# IMMP1L Mitochondrial inner membrane protease subunit 1, Homo sapiens [Q96LU5]

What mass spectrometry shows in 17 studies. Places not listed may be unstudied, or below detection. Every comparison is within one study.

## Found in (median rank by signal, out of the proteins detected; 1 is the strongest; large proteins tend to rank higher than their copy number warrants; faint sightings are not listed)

sperm — rank 1900 of 6800 (2 studies)
prostate cancer organoids — rank 4200 of 7100 (1 study)
germinal vesicle oocytes — rank 4100 of 6000 (1 study)
Merkel cell carcinoma xenograft tumor (Homo sapiens with Mus musculus) — rank 5500 of 11000 (1 study)
LNCaP cells — rank 5300 of 8800 (1 study)
CD4+ T cells — rank 5200 of 7700 (1 study)
HEK293T cells — rank 5400 of 8100 (2 studies, 5100 to 5800)

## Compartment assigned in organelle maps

mitochondrion — NCI-H1975 cells, NCI-H2009 cells, NCI-H727 cells
mitochondrial inner membrane, mitochondrial intermembrane space — HEK293 cells

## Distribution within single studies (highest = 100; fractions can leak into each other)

endometrium cancer cell lines 100, pancreas cancer cell lines 83, stomach cancer cell lines 75, upper aerodigestive tract cancer cell lines 74, down to thyroid cancer cells 33
HCC1187 cells 100, SK-BR-3 cells 73, HCC1954 cells 69, MCF7 cells 69, down to BT-549 cells 46
MDA-MB-468 cells 100, HCC1599 cells 89, MDA-MB-453 cells 85, SUM185PE cells 70, down to BT-549 cells 46
fractions of neural stem cells: nucleus 100, whole 46, cytosol 40

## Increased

day 6 vs day 0 of neuronal differentiation — H9 human embryonic stem cells differentiating into induced neurons by NGN2 induction — 1.3-fold (n=2)
day 8 vs day 0 of neuronal differentiation — H9 human embryonic stem cells differentiating into induced neurons by NGN2 induction — 1.6-fold (n=2)
day 10 vs day 0 of neuronal differentiation — H9 human embryonic stem cells differentiating into induced neurons by NGN2 induction — 1.8-fold (n=2)
day 12 vs day 0 of neuronal differentiation — H9 human embryonic stem cells differentiating into induced neurons by NGN2 induction — 1.6-fold (n=2)

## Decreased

ATP5PD knockout vs wild type — human HEK293T cells — 9.6-fold (n=3)

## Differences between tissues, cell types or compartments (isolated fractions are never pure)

nucleus vs whole cell input — human neural stem cells — 1.9-fold higher (n=4)
nucleus vs cytosol — human neural stem cells — 2.3-fold higher (n=4)